Title: TIP41-like protein (C02C2.6) in Caenorhabditis elegans

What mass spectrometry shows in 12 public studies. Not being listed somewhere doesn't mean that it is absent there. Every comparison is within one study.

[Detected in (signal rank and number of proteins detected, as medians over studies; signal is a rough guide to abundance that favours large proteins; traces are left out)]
  embryo  #880 of 1900 (1 study)
  whole organism  #2200 of 5300 (1 study)
  dauer larva  #2000 of 3100 (1 study)
  whole animal  #2700 of 5500 (2 studies, 2600 to 2800)
  whole body  #3100 of 5200 (5 studies, 2800 to 3400)
  young adult  #3200 of 5400 (1 study)
  L4 larva  #3600 of 6000 (1 study)

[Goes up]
  whole adult C. elegans worms; day 5 vs day 1 of adulthood, wild type: 10x (n=4)
  whole adult C. elegans worms; daf-2(e1370) vs wild type, both at day 15 of adulthood: 18x (n=4)

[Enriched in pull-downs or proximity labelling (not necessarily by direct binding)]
  streptavidin pull-downs from Caenorhabditis elegans worms; UFD-3 TurboID pull-down vs no TurboID control: 7.9x (n=3)